== NAS6 (Probable 26S proteasome regulatory subunit p28) in Saccharomyces cerevisiae ==

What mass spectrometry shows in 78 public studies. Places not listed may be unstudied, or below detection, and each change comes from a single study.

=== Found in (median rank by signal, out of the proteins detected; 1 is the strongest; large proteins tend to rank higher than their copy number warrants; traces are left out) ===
• colonies  no. 890 of 2500 (1 study)
• cultured cells  no. 1100 of 3200 (72 studies, middle half 960 to 1400)
• meiotic cells  no. 1000 of 2600 (1 study)

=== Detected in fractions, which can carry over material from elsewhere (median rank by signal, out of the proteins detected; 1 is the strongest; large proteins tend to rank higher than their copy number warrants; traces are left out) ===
• cultured cells, cytosol  no. 380 of 2600 (1 study)
• cultured cells, 78,000 g pellet  no. 550 of 2800 (1 study)
• cultured cells, 1,000 g pellet  no. 820 of 3900 (1 study)

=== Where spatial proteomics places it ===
• cytosol  yeast cells

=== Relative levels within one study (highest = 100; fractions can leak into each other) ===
• fractions of cultured cells: whole 100, crude membranes 21, ER membranes, Rtn1 immunoisolation 6, carbonate-washed membranes 4
• fractions of cultured cells: 50 kDa filter retentate 100, 30 kDa filter retentate 25, 100 kDa filter retentate 7
• fractions of cultured cells: cytosol 100, 1,000 g pellet 49, 3,000 g pellet 30, 6,000 g pellet 23, down to 78,000 g pellet 16

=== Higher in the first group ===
• whi2 deletion vs wild type — Saccharomyces cerevisiae P1 strain colonies grown 4 days on GMA medium — 1.5-fold (n=3)
• psr1 psr2 double deletion vs wild type — Saccharomyces cerevisiae P1 strain colonies grown 4 days on GMA medium — 1.8-fold (n=3)
• Hsf1 depletion with Msn2/Msn4 deletion vs wild type, at 42 °C for 60 min — Saccharomyces cerevisiae cells — 7.8-fold (n=3)
• desiccated and rehydrated soluble fraction vs total lysate — clarified lysate of Saccharomyces cerevisiae BY4742 cells from log-phase culture — 2-fold (n=3)
• prior heat shock vs no heat shock, 1 h glucose starvation with antimycin A — haploid Saccharomyces cerevisiae cells grown in SCD medium — 1.6-fold (n=4)
• 37 °C vs 23 °C in wild type — mitochondria isolated from Saccharomyces cerevisiae YPH499 cells — 1.6-fold (n=4)

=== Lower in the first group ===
• nitrogen limitation (C/N 30) vs carbon limitation — Saccharomyces cerevisiae chemostat cultures at dilution rate 0.2 per hour — 1.4-fold (n=2)
• nitrogen limitation (C/N 50) vs carbon limitation — Saccharomyces cerevisiae chemostat cultures at dilution rate 0.2 per hour — 1.5-fold (n=2)
• atg13 pho81 double deletion vs wild type, both under nitrogen starvation — Saccharomyces cerevisiae W303-derived yeast cells — 1.6-fold (n=3)